# ACSF2, Uncharacterized protein in Cavia porcellus [H0VND1]

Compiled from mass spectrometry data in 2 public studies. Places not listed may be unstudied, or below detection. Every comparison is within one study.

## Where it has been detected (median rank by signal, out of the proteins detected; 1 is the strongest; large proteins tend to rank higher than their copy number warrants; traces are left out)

- sclera: #420 of 6100 (1 study)
- choroid: #640 of 6700 (1 study)
- cochlea: #420 of 1300 (1 study)
- retina: #3600 of 6600 (1 study)